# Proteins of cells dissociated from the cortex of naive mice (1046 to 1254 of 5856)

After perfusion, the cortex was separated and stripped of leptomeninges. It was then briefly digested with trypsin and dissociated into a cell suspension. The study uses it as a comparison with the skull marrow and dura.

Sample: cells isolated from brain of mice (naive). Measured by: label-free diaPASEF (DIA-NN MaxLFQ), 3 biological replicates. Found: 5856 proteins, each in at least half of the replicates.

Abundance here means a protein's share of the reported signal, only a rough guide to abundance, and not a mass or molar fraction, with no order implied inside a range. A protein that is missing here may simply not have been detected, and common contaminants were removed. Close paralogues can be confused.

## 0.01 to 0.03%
* Abcc3, ATP-binding cassette sub-family C member 3
* Abhd12, Lysophosphatidylserine lipase ABHD12
* Abracl, Costars family protein ABRACL
* Acad9, Complex I assembly factor ACAD9, mitochondrial
* Acot9, Acyl-coenzyme A thioesterase 9, mitochondrial
* Acox1, Peroxisomal acyl-coenzyme A oxidase 1
* Acsbg1, Long-chain-fatty-acid--CoA ligase ACSBG1
* Adap1, ArfGAP with dual PH domains 1
* Adh5, Alcohol dehydrogenase class-3
* Adk, Adenosine kinase
* Agk, Acylglycerol kinase, mitochondrial
* Agr2, Anterior gradient protein 2 homolog
* Ahnak, AHNAK nucleoprotein (desmoyokin)
* Aifm1, Apoptosis-inducing factor 1, mitochondrial
* Ak5, Adenylate kinase isoenzyme 5
* Akap5, A-kinase anchor protein 5
* Aldh4a1, Delta-1-pyrroline-5-carboxylate dehydrogenase, mitochondrial
* Ampd2, AMP deaminase 2
* Anxa3, Annexin A3
* Ap1m1, AP-1 complex subunit mu-1
* Ap3d1, AP-3 complex subunit delta-1
* Apoe, Apolipoprotein E
* Arf6, ADP-ribosylation factor 6
* Arhgef2, Rho guanine nucleotide exchange factor 2
* Astn2, Astrotactin-2
* Atad3a, ATPase family AAA domain-containing protein 3A
* Atp4a, Potassium-transporting ATPase alpha chain 1
* Bcr, Breakpoint cluster region protein
* Blvrb, Flavin reductase (NADPH)
* Bri3bp, BRI3-binding protein
* Brinp1, BMP/retinoic acid-inducible neural-specific protein 1
* Cab39l, Calcium-binding protein 39-like
* Calu, Calumenin
* Ccdc180, Coiled-coil domain-containing 180
* Ccdc50, Coiled-coil domain-containing protein 50
* Ccny, Cyclin-Y
* Cdk5, Cyclin-dependent kinase 5
* Cenpf, Centromere protein F
* Clu, Clusterin
* Clvs1, Clavesin-1
* Cops4, COP9 signalosome complex subunit 4
* Cops6, COP9 signalosome complex subunit 6
* Cpsf1, Cleavage and polyadenylation specificity factor subunit 1
* Crip2, Cysteine-rich protein 2
* Crk, Adapter molecule crk
* Cse1l, Exportin-2
* Ctsd, Cathepsin D
* Cyp46a1, Cholesterol 24-hydroxylase
* Dclk2, Serine/threonine-protein kinase DCLK2
* Ddb1, DNA damage-binding protein 1
* Def6, Differentially expressed in FDCP 6
* Dlgap3, Disks large-associated protein 3
* Dmxl1, DmX-like protein 1
* Dync1i1, Cytoplasmic dynein 1 intermediate chain 1
* Ehd1, EH domain-containing protein 1
* Ehd3, EH domain-containing protein 3
* Erp29, Endoplasmic reticulum resident protein 29
* Erp44, Endoplasmic reticulum resident protein 44
* Fam162a, Protein FAM162A
* Fat1, FAT atypical cadherin 1
* Fgf12, Fibroblast growth factor 12
* Fn3krp, Ketosamine-3-kinase
* G6pdx, Glucose-6-phosphate 1-dehydrogenase X
* Gabarapl2, Gamma-aminobutyric acid receptor-associated protein-like 2
* Gabrb3, Gamma-aminobutyric acid receptor subunit beta-3
* Gad2, Glutamate decarboxylase 2
* Gbp7, Guanylate-binding protein 7
* Gk, Glycerol kinase
* Gng10, Guanine nucleotide-binding protein G(I)/G(S)/G(O) subunit gamma-10
* Gng4, Guanine nucleotide-binding protein G(I)/G(S)/G(O) subunit gamma-4
* Gps1, COP9 signalosome complex subunit 1
* Grhpr, Glyoxylate reductase/hydroxypyruvate reductase
* Gria3, Glutamate receptor 3
* Gsto1, Glutathione S-transferase omega-1
* H1-5, Histone H1.5
* Hapln4, Hyaluronan and proteoglycan link protein 4
* Hdhd2, Haloacid dehalogenase-like hydrolase domain-containing protein 2
* Hebp1, Heme-binding protein 1
* Hnrnpk, Heterogeneous nuclear ribonucleoprotein K
* Hp1bp3, Heterochromatin protein 1-binding protein 3
* Hsbp1, Heat shock factor-binding protein 1
* Hspa1b, Heat shock 70 kDa protein 1B
* Hydin, Hydrocephalus-inducing protein
* Hyou1, Hypoxia up-regulated protein 1
* Itgb5, Integrin beta-5
* Itih3, Inter-alpha-trypsin inhibitor heavy chain H3
* Ivd, Isovaleryl-CoA dehydrogenase, mitochondrial
* Kctd12, BTB/POZ domain-containing protein KCTD12
* Kras, GTPase KRas
* Lancl1, Glutathione S-transferase LANCL1
* Lingo1, Leucine-rich repeat and immunoglobulin-like domain-containing nogo receptor-interacting protein 1
* Lrg1, Leucine-rich HEV glycoprotein
* Lrp1, Prolow-density lipoprotein receptor-related protein 1
* Lrp1b, Low-density lipoprotein receptor-related protein 1B
* Lrpprc, Leucine-rich PPR motif-containing protein, mitochondrial
* Lrrc57, Leucine-rich repeat-containing protein 57
* Lxn, Latexin
* Maoa, Amine oxidase [flavin-containing] A
* Maob, Amine oxidase [flavin-containing] B
* Mapre1, Microtubule-associated protein RP/EB family member 1
* Mblac2, Acyl-coenzyme A thioesterase MBLAC2
* Mfsd6, Major facilitator superfamily domain-containing protein 6
* Mgst3, Glutathione S-transferase 3, mitochondrial
* Micos13, MICOS complex subunit MIC13
* Mpst, 3-mercaptopyruvate sulfurtransferase
* Msantd4, Myb/SANT-like DNA-binding domain-containing protein 4
* Mthfd1, C-1-tetrahydrofolate synthase, cytoplasmic
* Myo18a, Unconventional myosin-XVIIIa
* Naxd, ATP-dependent (S)-NAD(P)H-hydrate dehydratase
* Ndufa8, NADH dehydrogenase [ubiquinone] 1 alpha subcomplex subunit 8
* Ndufb3, NADH dehydrogenase [ubiquinone] 1 beta subcomplex subunit 3
* Nptx1, Neuronal pentraxin-1
* Nr2e3, Photoreceptor-specific nuclear receptor
* Nrcam, Neuronal cell adhesion molecule
* Nudc, Nuclear migration protein nudC
* Nudt3, Diphosphoinositol polyphosphate phosphohydrolase 1
* Numbl, Numb-like protein
* Oat, Ornithine aminotransferase, mitochondrial
* Odf2l, Protein BCAP
* Ogt, UDP-N-acetylglucosamine--peptide N-acetylglucosaminyltransferase 110 kDa subunit
* Pa2g4, Proliferation-associated protein 2G4
* Pabpc1l, Polyadenylate-binding protein 1-like
* Pacs1, Phosphofurin acidic cluster sorting protein 1
* Paics, Bifunctional phosphoribosylaminoimidazole carboxylase/phosphoribosylaminoimidazole succinocarboxamide synthetase
* Pals2, Protein PALS2
* Pcca, Propionyl-CoA carboxylase alpha chain, mitochondrial
* Pccb, Propionyl-CoA carboxylase beta chain, mitochondrial
* Phactr1, Phosphatase and actin regulator 1
* Phpt1, 14 kDa phosphohistidine phosphatase
* Pin1, Peptidyl-prolyl cis-trans isomerase NIMA-interacting 1
* Pitpnm2, Membrane-associated phosphatidylinositol transfer protein 2
* Plpbp, Pyridoxal phosphate homeostasis protein
* Ppm1a, Protein phosphatase 1A
* Ppp1cb, Serine/threonine-protein phosphatase PP1-beta catalytic subunit
* Ppp1r21, Protein phosphatase 1 regulatory subunit 21
* Ppp2r2a, Serine/threonine-protein phosphatase 2A 55 kDa regulatory subunit B alpha isoform
* Ppp2r5a, Serine/threonine-protein phosphatase 2A 56 kDa regulatory subunit alpha isoform
* Ppp5c, Serine/threonine-protein phosphatase 5
* Praf2, PRA1 family protein 2
* Prdx4, Peroxiredoxin-4
* Prkar2a, cAMP-dependent protein kinase type II-alpha regulatory subunit
* Prkci, Protein kinase C iota type
* Prps1l1, Ribose-phosphate diphosphokinase
* Prxl2a, Peroxiredoxin-like 2A
* Psmb5, Proteasome subunit beta type-5
* Psmb6, Proteasome subunit beta type-6
* Psmc5, 26S proteasome regulatory subunit 8
* Psmd13, 26S proteasome non-ATPase regulatory subunit 13
* Psmd14, 26S proteasome non-ATPase regulatory subunit 14
* Psmd2, 26S proteasome non-ATPase regulatory subunit 2
* Psmd3, 26S proteasome non-ATPase regulatory subunit 3
* Ptpn11, Tyrosine-protein phosphatase non-receptor type 11
* Ptprz1, Receptor-type tyrosine-protein phosphatase zeta
* Rab3gap1, Rab3 GTPase-activating protein catalytic subunit
* Rack1, Small ribosomal subunit protein RACK1
* Rala, Ras-related protein Ral-A
* Rgs6, Regulator of G-protein signaling 6
* Rheb, GTP-binding protein Rheb
* Rhog, Rho-related GTP-binding protein RhoG
* Rnf168, E3 ubiquitin-protein ligase RNF168
* Rpl10, Large ribosomal subunit protein uL16
* Rpl13, Large ribosomal subunit protein eL13
* Rpl19, Large ribosomal subunit protein eL19
* Rpl27, Large ribosomal subunit protein eL27
* Rpl7, Large ribosomal subunit protein uL30
* Rpn1, Dolichyl-diphosphooligosaccharide--protein glycosyltransferase subunit 1
* Rps10, Small ribosomal subunit protein eS10
* Rps11, Small ribosomal subunit protein uS17
* Rps13, Small ribosomal subunit protein uS15
* Rps15a, Small ribosomal subunit protein uS8
* Rps16, Small ribosomal subunit protein uS9
* Rps21, Small ribosomal subunit protein eS21
* Rps8, Small ribosomal subunit protein eS8
* Rpsa, Small ribosomal subunit protein uS2
* Ryr2, Ryanodine receptor 2
* Scai, Protein SCAI
* Scg2, Secretogranin-2
* Sec31b, Protein transport protein Sec31B
* Setdb1, Histone-lysine N-methyltransferase SETDB1
* Sez6l2, Seizure 6-like protein 2
* Sfxn1, Sideroflexin-1
* Sh3glb1, Endophilin-B1
* Shank1, SH3 and multiple ankyrin repeat domains protein 1
* Shisa7, Protein shisa-7
* Slc25a18, Mitochondrial glutamate carrier 2
* Smap2, Stromal membrane-associated protein 2
* Snx12, Sorting nexin-12
* Spr, Sepiapterin reductase
* Sptbn4, Spectrin beta chain
* Srm, Spermidine synthase
* Strn4, Striatin-4
* Stx12, Syntaxin-12
* Sugt1, Protein SGT1 homolog
* Sycp1, Synaptonemal complex protein 1
* Synpr, Synaptoporin
* Syt2, Synaptotagmin-2
* Tex13c1, Testis-expressed protein 13C-1
* Tmed9, Transmembrane emp24 domain-containing protein 9
* Tmem163, Transmembrane protein 163
* Tnxb, Tenascin XB
* Tomm20, Mitochondrial import receptor subunit TOM20 homolog
* Tsr2, Pre-rRNA-processing protein TSR2 homolog
* Twf2, Twinfilin-2
* Uri1, Unconventional prefoldin RPB5 interactor
* Vat1, Synaptic vesicle membrane protein VAT-1 homolog
* Vim, Vimentin
* Vps26a, Vacuolar protein sorting-associated protein 26A
* Wbp2, WW domain-binding protein 2
* Zfp809, Zinc finger protein 809